**Escherichia coli pmbA – Metalloprotease PmbA [P0AFK0]**

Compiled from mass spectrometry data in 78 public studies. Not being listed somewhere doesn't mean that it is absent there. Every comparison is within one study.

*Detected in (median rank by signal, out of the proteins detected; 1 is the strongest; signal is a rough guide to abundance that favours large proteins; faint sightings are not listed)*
• cultured cells (Escherichia coli with Escherichia virus T7)	no. 430 of 2700 (1 study)
• biofilm	no. 400 of 2100 (2 studies, 350 to 440)
• adhered cells	no. 330 of 1000 (1 study)
• cultured cells (Escherichia coli with Piromyces finnis)	no. 400 of 1600 (1 study)
• cultured cells	no. 450 of 1600 (66 studies, middle half 350 to 560)
• cultured cells (Escherichia coli with Eggerthella lenta)	no. 500 of 1300 (1 study)
• cultured cells (Escherichia coli with Escherichia phage hildybeyeler)	no. 690 of 2400 (1 study)
• bdelloplasts (Escherichia coli with Bdellovibrio bacteriovorus)	no. 400 of 670 (1 study)

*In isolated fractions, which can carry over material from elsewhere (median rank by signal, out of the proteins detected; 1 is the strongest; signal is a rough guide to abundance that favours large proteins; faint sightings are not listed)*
• cultured cells, insoluble fraction	no. 130 of 1100 (1 study)
• cultured cells, protein aggregates	no. 350 of 2400 (1 study)
• cultured cells, membrane vesicles, gradient fraction 10	no. 330 of 1100 (1 study)
• cultured cells, membrane vesicles	no. 390 of 1500 (1 study)
• cultured cells, membranes	no. 350 of 1300 (1 study)
• cultured cells, membrane vesicles, gradient fraction 11	no. 460 of 1900 (1 study)
• cultured cells, membrane vesicles, gradient fraction 8	no. 480 of 2000 (1 study)
• cultured cells, soluble fraction	no. 540 of 2100 (1 study)

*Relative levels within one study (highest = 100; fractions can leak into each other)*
• fractions of cultured cells: membrane vesicles 100, membrane vesicles, gradient fraction 11 98, membrane vesicles, gradient fraction 8 98, membrane vesicles, gradient fraction 10 84, down to membrane vesicles, gradient fraction 4 57
• fractions of cultured cells: Tris-soluble fraction 100, Tris/SDS-soluble fraction 67, Tris/Triton X-100-soluble fraction 9

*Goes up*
• 90 min outgrowth vs stationary phase (0 min) [Escherichia coli K-12 cells growing in LB]: 1.8-fold (n=2)
• EPEC-0 infection (2 h) vs uninfected [human SNU-C5 colorectal cancer cells]: 3.7-fold (n=2)
• EPEC-1 infection (2 h) vs uninfected [human SNU-C5 colorectal cancer cells]: 15-fold (n=2)
• EPEC-2 infection (2 h) vs uninfected [human SNU-C5 colorectal cancer cells]: 13-fold (n=2)
• EPEC-1 TirAA infection (2 h) vs uninfected [human SNU-C5 colorectal cancer cells]: 18-fold (n=2)

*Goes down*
• hfq deletion vs wild type [Escherichia coli K-12 MG1655 cells grown in Gutnick minimal medium and nitrogen-starved for 24 h]: 1.5-fold (n=3)

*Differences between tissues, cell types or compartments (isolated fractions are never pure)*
• Tris/Triton X-100-soluble fraction vs Tris-soluble fraction [Escherichia coli K-12 MG1655 cells grown in LB to early stationary phase]: 7.3-fold lower (n=3)
• Tris/SDS-soluble fraction vs Tris-soluble fraction [Escherichia coli K-12 MG1655 cells grown in LB to early stationary phase]: 1.5-fold lower (n=3)